== TLK1 – Serine/threonine-protein kinase tousled-like 1, Homo sapiens ==

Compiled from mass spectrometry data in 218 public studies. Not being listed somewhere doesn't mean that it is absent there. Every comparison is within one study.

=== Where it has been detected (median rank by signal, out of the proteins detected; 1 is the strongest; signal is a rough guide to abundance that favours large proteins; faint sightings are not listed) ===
143B cells; no. 1300 of 4500 (1 study)
RCC4 cells; no. 1700 of 6300 (1 study)
Ramos cells; no. 2000 of 6600 (3 studies, 1300 to 3000)
pancreas; no. 2100 of 6200 (1 study)
Mast97 cells; no. 2500 of 8700 (1 study)
BT-20 cells; no. 2500 of 8100 (1 study)
MAST109 cells; no. 2600 of 8700 (1 study)
KCNR cells; no. 2800 of 8700 (1 study)
HCCLM3 cells; no. 2300 of 5800 (1 study)
T cells; no. 2200 of 4900 (2 studies, 2100 to 2300)
MCF10A cells; no. 2600 of 6400 (2 studies, 2200 to 3000)
embryonic stem cells; no. 3200 of 9300 (2 studies, 2100 to 4300)
fibroblasts (Homo sapiens with Human betaherpesvirus 5); no. 2800 of 6900 (1 study)
OCI cells; no. 1800 of 2600 (1 study)
RKO cells; no. 2900 of 7000 (3 studies, 2800 to 4100)
Ishikawa cells; no. 2900 of 6800 (1 study)
NALM-6 cells; no. 3100 of 8100 (1 study)
HaCaT cells (Homo sapiens with Human alphaherpesvirus 1); no. 2800 of 5800 (1 study)
HaCaT cells; no. 2900 of 5800 (1 study)
embryoid bodies; no. 3300 of 7200 (1 study)
SEM cells; no. 3500 of 8100 (1 study)
OCI-Ly1 cells; no. 3500 of 7900 (1 study)
ERα-CALUX cells; no. 2700 of 4700 (1 study)
peripheral blood mononuclear cells; no. 3000 of 5900 (3 studies, 2900 to 4000)
SK-BR-3 cells; no. 3000 of 5600 (1 study)
EBC-1 cells; no. 3300 of 7100 (1 study)
HMy2.C1R cells; no. 3500 of 7700 (1 study)
cerebellum; no. 2500 of 3900 (1 study)
GSC456 glioblastoma stem cells; no. 3400 of 7000 (1 study)
iPSC-derived cardiomyocytes; no. 3800 of 8600 (2 studies, 3300 to 4300)
KM12 cells; no. 2700 of 4300 (1 study)
induced pluripotent stem cells; no. 3700 of 7800 (8 studies, middle half 3300 to 4100)
HFFF-TERT fibroblasts (Homo sapiens with Human betaherpesvirus 5); no. 3800 of 7800 (1 study)
CD34+ hematopoietic stem/progenitor cells; no. 3600 of 7000 (1 study)
head and neck squamous cell carcinoma tumor; no. 4100 of 9200 (1 study)
K562 cells; no. 3600 of 7000 (15 studies, middle half 2800 to 4400)
Huh7 cells; no. 4200 of 9100 (2 studies, 3900 to 4500)
Kasumi-1 cells; no. 2800 of 4200 (1 study)
A549-ACE2 cells (Homo sapiens with Severe acute respiratory syndrome coronavirus 2); no. 3500 of 6300 (1 study)
Caco-2 cells (Homo sapiens with Severe acute respiratory syndrome coronavirus 2); no. 3200 of 5200 (1 study)
A549-ACE2 cells; no. 3600 of 6300 (1 study)
naive T cells; no. 3300 of 5400 (1 study)
U937 cells; no. 3800 of 7300 (1 study)
A-498 cells; no. 3900 of 7400 (1 study)
H460 cells; no. 3700 of 6500 (1 study)
fibroblasts (Homo sapiens with human cytomegalovirus); no. 3700 of 6600 (1 study)
Panc 10.05 cells; no. 3400 of 5500 (1 study)
MEG-01 cells; no. 4000 of 7300 (2 studies, 3600 to 4400)
TEX cells; no. 3800 of 6800 (1 study)
LM2 cells; no. 4000 of 7400 (1 study)
HT-29 cells; no. 4300 of 8300 (4 studies, 1200 to 6300)
TIG-3 cells; no. 3800 of 6700 (1 study)
MDA-MB-231-LM2 cells; no. 3500 of 5600 (1 study)
foreskin fibroblasts; no. 4000 of 7200 (1 study)
iPSC-derived retinal pigment epithelium; no. 4200 of 7600 (1 study)
renal proximal tubular epithelial cells (Homo sapiens with BK polyomavirus); no. 4200 of 7500 (1 study)
urothelial cells; no. 4200 of 7500 (1 study)
fibroblasts; no. 4000 of 7000 (2 studies, 3500 to 4600)
T-ALL cells; no. 4200 of 7500 (1 study)
stem cell-derived cerebral organoids; no. 3600 of 5600 (1 study)
renal proximal tubular epithelial cells; no. 4200 of 7500 (1 study)
urothelial cells (Homo sapiens with BK polyomavirus); no. 4200 of 7500 (1 study)
osteosarcoma cells; no. 4100 of 7100 (1 study)
SUM159PT cells; no. 3800 of 6000 (2 studies, 3200 to 4400)
H441 cells; no. 4300 of 7600 (1 study)
iPS cells; no. 4100 of 7100 (2 studies, 2500 to 5800)
HEK293 cells; no. 4300 of 7600 (6 studies, 3100 to 5700)
BT-549 cells; no. 4300 of 7500 (1 study)
giant cell tumor of bone cells; no. 4200 of 7000 (1 study)
EGI-1 cells; no. 3800 of 5800 (1 study)
Flp-In T-REx 293 cells; no. 4600 of 8300 (1 study)
MM.1S cells; no. 4400 of 7600 (2 studies, 4300 to 4500)
NCI-H2030 cells; no. 4000 of 6200 (1 study)
lymphoma cell lines; no. 4900 of 9100 (1 study)
LS180 cells; no. 5300 of 11000 (1 study)
KM12C cells; no. 4200 of 6800 (1 study)
HUVEC-CS cells; no. 3900 of 5900 (1 study)
MOLT-4 cells; no. 4000 of 6100 (1 study)
HEK293T cells; no. 4600 of 7800 (9 studies, middle half 2800 to 5400)
A673 cells; no. 4100 of 6300 (1 study)
RC-K8 cells; no. 4600 of 7800 (1 study)
MDA-MB-468 cells; no. 4200 of 6700 (3 studies, 2600 to 5400)
VCaP cells; no. 4100 of 6300 (2 studies, 3600 to 4600)
KBM-7 cells; no. 4500 of 7500 (1 study)
BT-474 cells; no. 4600 of 7700 (2 studies, 3200 to 5900)
iPSC-derived macrophages; no. 5000 of 9100 (1 study)
U2OS cells; no. 4700 of 8000 (4 studies, 4300 to 6500)
pancreatic cancer cells; no. 4400 of 7000 (2 studies, 3500 to 5200)
A549 cells; no. 4500 of 7400 (7 studies, 1500 to 6200)
SW620 cells; no. 4500 of 7300 (2 studies, 3800 to 5200)
fibroblasts (Homo sapiens with Murine respirovirus); no. 4500 of 7300 (1 study)
iPSC-derived neuronal cells; no. 4600 of 7600 (1 study)
LNCaP cells; no. 4200 of 6300 (1 study)
midbrain organoids; no. 4200 of 6300 (1 study)
SH-SY5Y cells; no. 4900 of 8600 (6 studies, 2700 to 6100)
induced neurons; no. 4700 of 8000 (2 studies, 3600 to 5900)
SW480 cells; no. 4800 of 8200 (4 studies, 4300 to 5600)
LP-1 cells; no. 4800 of 8100 (1 study)
Jurkat cells; no. 4600 of 7500 (7 studies, 1700 to 5900)
HCT116 cells; no. 4600 of 7400 (5 studies, 3800 to 5100)
HT-1080 cells; no. 5000 of 8900 (1 study)
neural progenitor cells; no. 4700 of 7500 (2 studies, 4600 to 4700)
U1 cells (Homo sapiens with Human immunodeficiency virus 1); no. 4300 of 6400 (1 study)
MV4-11 cells; no. 4900 of 8100 (2 studies, 3400 to 6400)
bone marrow mesenchymal stem cells; no. 4600 of 7100 (1 study)
OPM-2 cells; no. 5000 of 8100 (1 study)
cervical squamous cell carcinoma cells; no. 4400 of 6300 (1 study)
SNU-C5 cells; no. 5000 of 8000 (1 study)
MDA-MB-231 cells; no. 5200 of 8500 (4 studies, 3500 to 5700)
SNU-C5 cells (Homo sapiens with Escherichia coli); no. 5400 of 9100 (1 study)
HepG2 cells; no. 5100 of 8200 (6 studies, 1400 to 6200)
osteoblasts; no. 4800 of 7100 (1 study)
MCF-7 cells; no. 4900 of 7400 (4 studies, 4500 to 5300)
placenta barrier model; no. 4800 of 7000 (1 study)
mesangial cells; no. 4700 of 6800 (1 study)
hTERT RPE-1 cells; no. 4800 of 7100 (1 study)
WM239A cells; no. 4900 of 7200 (1 study)
colorectal tumor; no. 5700 of 10000 (1 study)
ARPE-19 cells; no. 5200 of 8300 (1 study)
mesenchymal stem cells; no. 5000 of 7500 (1 study)
A431 cells; no. 5100 of 7900 (1 study)
mobilized peripheral blood CD34+ cells; no. 5300 of 8300 (1 study)
SW1990 cells; no. 4900 of 7000 (1 study)
metastatic pancreatic ductal adenocarcinoma tumor; no. 4900 of 7000 (1 study)
A549 cells (Homo sapiens with Influenza A virus); no. 5500 of 8800 (2 studies, 5000 to 6000)
HMC3 cells; no. 5300 of 8200 (1 study)
cancer cell lines; no. 5000 of 7300 (1 study)
NCI-H1568 cells; no. 5000 of 7200 (1 study)
BLM cells; no. 5200 of 7700 (1 study)
trophectoderm-like cells; no. 5500 of 8600 (1 study)
SK-MEL-147 cells; no. 5300 of 8000 (1 study)
melanoma cells; no. 5100 of 7400 (1 study)
prostate cancer cells; no. 5400 of 8400 (2 studies, 4200 to 6600)
NCI-H1975 cells; no. 5300 of 7900 (1 study)
Flp-In 293 cells; no. 5200 of 7700 (1 study)
DLD-1 cells; no. 5400 of 8100 (2 studies, 4500 to 6300)
HAP1 cells; no. 5400 of 8000 (4 studies, 3700 to 6000)
SK-N-BE(2) cells; no. 5300 of 7600 (1 study)
Merkel cell carcinoma xenograft tumor (Homo sapiens with Mus musculus); no. 6300 of 11000 (1 study)
leukemic stem/progenitor cells; no. 5400 of 7800 (1 study)
SK-MEL-2 cells; no. 5500 of 8000 (1 study)
LPS141 cells; no. 5700 of 8200 (1 study)
mammary xenograft tumor (Homo sapiens with Mus musculus); no. 5600 of 8100 (1 study)
SK-MEL-28 cells; no. 6600 of 11000 (1 study)
prefrontal cortex; no. 5900 of 8500 (1 study)
D283 Med cells; no. 6400 of 9600 (1 study)
1321N1 cells; no. 6900 of 11000 (1 study)

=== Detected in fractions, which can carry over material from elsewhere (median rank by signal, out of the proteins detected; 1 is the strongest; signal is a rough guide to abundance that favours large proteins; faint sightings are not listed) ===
SiHa cells, cytoplasm; no. 370 of 2200 (1 study)

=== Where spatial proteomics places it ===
nucleus; U2OS cells, NCI-H1568 cells, NCI-H1975 cells, NCI-H2009 cells, Flp-In 293 cells, HEK293 cells
nucleosol; HCC827 cells, MCF7 cells, NCI-H322 cells

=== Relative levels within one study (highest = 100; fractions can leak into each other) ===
MDA-MB-453 cells 100, MDA-MB-468 cells 76, SUM185PE cells 69, MDA-MB-231 cells 68, down to HCC2157 cells 47
fractions of HEK293T cells: whole 100, microsomes 62, REEP5-positive ER membrane vesicles 44
fractions of HEK293T cells: whole 100, SEC61b-positive ER membrane vesicles 94, microsomes 57

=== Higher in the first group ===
primary B cells isolated from human peripheral blood and cultured | EBV infection (4 days) vs uninfected | 1.4× (n=3)
primary B cells isolated from human peripheral blood and cultured | EBV infection (7 days) vs uninfected | 1.5× (n=3)
primary B cells isolated from human peripheral blood and cultured | EBV infection (14 days) vs uninfected | 1.5× (n=3)
primary B cells isolated from human peripheral blood and cultured | EBV infection (28 days) vs uninfected | 1.6× (n=3)
human induced pluripotent stem cells 201B7 vs human dermal fibroblasts HDF1388 in culture | iPSC 201B7 vs parental dermal fibroblasts | quantified only in iPSC (n=3)
3D primary human hepatocyte liver spheroids | free fatty acids vs normal medium | 2.2× (n=6)
human MM1.S multiple myeloma cells | dexamethasone plus spironolactone 10 µM vs solvent control | 2.3× (n=4)
in vitro differentiated human SGBS adipocytes | 10 µM TCBPA vs DMSO (8 days) | 1.6× (n=4)
human UM-Chor1 chordoma cells expressing Cas9 | TBXT-inhibiting DARPin D4 vs control DARPin E3_5, both with non-targeting sgRNA | 1.7× (n=3)

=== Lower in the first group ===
human 1BR3-hTERT immortalized fibroblasts | 6 Gy irradiation (48 h) vs untreated, in PBRM1 knockout cells | 1.5× (n=2)
10-week cortical organoids differentiated from human induced pluripotent stem cells vs human induced pluripotent stem cells (UCLiOO017-A-1 line) | cortical organoids (IDMA medium) vs undifferentiated iPSCs | quantified only in iPSC (n=3)
embryoid bodies differentiated from human H9 embryonic stem cells vs human H9 embryonic stem cells | embryoid body differentiation vs undifferentiated stem cells | 1.3× (n=3)
embryoid bodies differentiated from human HS980 embryonic stem cells vs human HS980 embryonic stem cells | embryoid body differentiation vs undifferentiated stem cells | 1.3× (n=3)
human GSC456 glioblastoma stem cells | YRDC knockdown vs control knockdown, both in high threonine medium | 1.4× (n=4)
human HEK293T cells | MG132 vs DMSO in complete medium | 2.2× (n=4)
human HMC3 microglial cells | narciclasine (24 h) vs DMSO | 3.4× (n=3)
human HMC3 microglial cells | Torin2 (24 h) vs DMSO | 3.7× (n=3)
induced hepatocytes differentiated from human iPSCs in culture vs human induced pluripotent stem cells | induced hepatocytes vs iPSCs, both control | quantified only in iPSC control (n=5)
human hiPSC-derived Ngn2-induced neurons vs human hiPSCs | Ngn2-induced neurons (18 days) vs hiPSCs | 4.2× (n=2)
H9 human embryonic stem cells differentiating into induced neurons by NGN2 induction | day 1 vs day 0 of neuronal differentiation | 1.7× (n=2)
H9 human embryonic stem cells differentiating into induced neurons by NGN2 induction | day 2 vs day 0 of neuronal differentiation | 2× (n=2)
H9 human embryonic stem cells differentiating into induced neurons by NGN2 induction | day 4 vs day 0 of neuronal differentiation | 2.6× (n=2)
H9 human embryonic stem cells differentiating into induced neurons by NGN2 induction | day 6 vs day 0 of neuronal differentiation | 3.3× (n=2); this study has 3 more such comparisons
human induced pluripotent stem cells differentiated into keratinocytes in culture | day 17 of differentiation vs day 0 | 1.6× (n=5)
human KOLF2.1J iPSCs differentiated into neurons in culture | day 7 of neuronal differentiation vs undifferentiated iPSCs | 5.5× (n=5)
human KOLF2.1J iPSCs differentiated into neurons in culture | day 10 of neuronal differentiation vs undifferentiated iPSCs | quantified only in day 0 (n=5)
human Ff-I01 iPSCs differentiated into hepatocyte-like cells in 2D culture | day 7 of differentiation vs day 0 iPSCs | 1.6× (n=3)
human Ff-I01 iPSCs differentiated into hepatocyte-like cells in 2D culture | day 9 of differentiation vs day 0 iPSCs | 1.6× (n=3)
human Ff-I01 iPSCs differentiated into hepatocyte-like cells in 2D culture | day 11 of differentiation vs day 0 iPSCs | 1.9× (n=3)
human Ff-I01 iPSCs differentiated into hepatocyte-like cells in 2D culture | day 13 of differentiation vs day 0 iPSCs | 2.7× (n=3); this study has 2 more such comparisons
human JeKo-1 mantle cell lymphoma cells with CRISPR activation | CTL019 CAR-T cells (3 days) vs no CAR-T cells, non-targeting control | 1.6× (n=3)
human K029A melanoma cells | chronic BRAF-inhibitor resistant vs parental, both DMSO-treated | 2.1× (n=3)
human K562 chronic myeloid leukemia cells and their imatinib-resistant derivative ImR | imatinib-resistant ImR vs parental K562, both drug-free | 1.6× (n=4)
human LNCaP cells | compound T (48 h) vs DMSO | 1.6× (n=3)
human MCF10A cells | TGF-β1 (10 days) vs untreated | 1.5× (n=2)
human MDA-MB-231 breast cancer cells | palbociclib (7 days) vs DMSO, in serum-containing medium | 1.7× (n=2)
human MDA-MB-231 breast cancer cells | palbociclib (7 days) vs DMSO, serum-free medium for the last 24 h | 1.7× (n=3)
human OMM2.5 uveal melanoma cells expressing Cas9 with a doxycycline-inducible CDS2 sgRNA | doxycycline-induced CDS2 knockout vs DMSO vehicle | 1.5× (n=3)
patient-derived organoids from metastatic prostate cancer (line B110L) | olaparib plus abiraterone (24 h) vs untreated | 1.5× (n=2)
human induced pluripotent stem cell-derived retinal pigment epithelium monolayers | 48 h after enzymatic dissociation vs undissociated monolayer | 1.3× (n=3)
PMA-differentiated human THP-1 macrophages vs human THP-1 cells | PMA-differentiated M0 macrophages vs undifferentiated THP-1 monocytes | 2.9× (n=3)
human U251 glioblastoma cells under continuous temozolomide treatment | temozolomide for 3 days vs untreated | 1.6× (n=5)
human U251 glioblastoma cells under continuous temozolomide treatment | temozolomide for 6 days vs untreated | 1.7× (n=5)
human U251 glioblastoma cells under continuous temozolomide treatment | temozolomide for 10 days vs untreated | 1.6× (n=5)
chromatin fraction of human U2OS cells | H2O2 (60 min) vs untreated | 2× (n=4)

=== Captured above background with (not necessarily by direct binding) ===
streptavidin pull-downs of biotinylated proteins from human AD-293 cells transiently expressing BirA* fusions, grown with biotin | BirA*-TLK2 pull-down vs BirA* alone | 18× (n=9)
streptavidin pull-downs of biotinylated proteins from human AD-293 cells transiently expressing BirA* fusions, grown with biotin | BirA*-TLK1 pull-down vs BirA* alone | quantified only in TLK1 bait (n=3)
biotinylated DNA pull-downs from nuclear extracts of human glioblastoma stem cells | IQGAP3 promoter region 1 DNA pull-down vs control pull-down | 67× (n=2)
biotinylated DNA pull-downs from nuclear extracts of human glioblastoma stem cells | IQGAP3 promoter region 2 DNA pull-down vs control pull-down | 61× (n=2)
XO44 probe pull-downs from human HEK293T cells | XO44 probe pull-down vs no-probe control | quantified only in Probe only (n=2)
streptavidin pull-downs of biotinylated proteins from human HEK293T cells expressing miniTurbo fusions | MAFG miniTurbo pull-down (DMSO) vs NLS-miniTurbo control | quantified only in MAFG DMSO (n=2)
probe-labelled proteins enriched by NeutrAvidin pull-down from human Jurkat cells | probe XO44 (2 µM, 1 h) vs DMSO | 13× (n=3)
probe-labelled proteins enriched by NeutrAvidin pull-down from human Jurkat cells | probe 5c (2 µM, 1 h) vs DMSO | 5.6× (n=3)
XO44 probe pull-downs from human MV4-11 cells | XO44 probe vs no probe | quantified only in Probe only (n=2)
neutravidin pull-downs of biotinylated proteins from human NB4 cells expressing BirA ligase | C/EBPα p42-BirA vs BirA alone | 3× (n=8)
neutravidin pull-downs of biotinylated proteins from human NB4 cells expressing BirA ligase | C/EBPα p30-BirA vs BirA alone | 2.9× (n=4)

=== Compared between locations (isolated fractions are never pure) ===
Homo sapiens | fibroblasts vs iPSCs | 1.5× lower (n=3)
human HEK293T cells expressing cleavable epitope-tagged REEP5 | microsomes vs cell lysate | 1.7× lower (n=3)
human HEK293T cells expressing cleavable epitope-tagged SEC61b | microsomes vs cell lysate | 1.8× lower (n=3)

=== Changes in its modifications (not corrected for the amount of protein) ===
S105 phosphorylation (Q9UKI8): human A549 cells | HBSS starvation (1 h) vs fed DMEM | 1.9× lower (n=6)
S105 phosphorylation (Q9UKI8): human ML-1 cells | 10% serum (10 min) vs untreated | 25× lower (n=4)
S133 phosphorylation (Q9UKI8): human PANC-1 pancreatic carcinoma cells | vvDD-IL2 vaccinia virus infection vs mock | 1.6× higher (n=4)
S134 phosphorylation (Q9UKI8): human PANC-1 pancreatic carcinoma cells | vvDD-IL2 vaccinia virus infection vs mock | 1.7× higher (n=4)
S134 phosphorylation (Q9UKI8): human retinal pigment epithelial cells | USP7 inhibitor (4 h) vs untreated | 1.4× lower (n=2)
S170 phosphorylation (Q9UKI8): human HaCaT cells | 10% serum (10 min) vs untreated | 5.9× lower (n=4)
S174 phosphorylation (Q9UKI8): human HaCaT cells | 10% serum (10 min) vs untreated | 7.9× lower (n=4)
S357 phosphorylation (Q9UKI8): human ML-1 cells | 10% serum (10 min) vs untreated | 3.8× higher (n=4)
S743 phosphorylation (Q9UKI8): human HepG2 cells | 10% serum (10 min) vs untreated | 5.8× higher (n=4)
S743 phosphorylation (Q9UKI8): human ML-1 cells | 10% serum (10 min) vs untreated | 9.2× higher (n=4)
S82 phosphorylation (Q9UKI8): human HCT116 cells | Salmonella infection (30 min) vs uninfected | 1.5× lower (n=3)
S94 phosphorylation (Q9UKI8): human A549 cells | HBSS starvation (1 h) vs fed DMEM | 2.7× lower (n=6)
S94 phosphorylation (Q9UKI8): human HCT116 cells | Salmonella infection (2 h) vs uninfected | 1.6× higher (n=3)
S94 phosphorylation (Q9UKI8): human HCT116 cells | Salmonella infection for 2 h vs 30 min | 2.1× higher (n=3)
S94 phosphorylation (Q9UKI8): human MIA PaCa-2 cells | 10% serum (10 min) vs untreated | 3.2× higher (n=4)
S94 phosphorylation (Q9UKI8): human OVCAR5 ovarian cancer cells | cisplatin for 24 h vs untreated, V5-CT45 cells | quantified only in CT45 cisplatin 24h (n=4)
T111 phosphorylation (Q9UKI8): human BL-2 Burkitt lymphoma cells | 30 min anti-IgM stimulation vs unstimulated, both with DMSO solvent | 1.3× lower (n=2)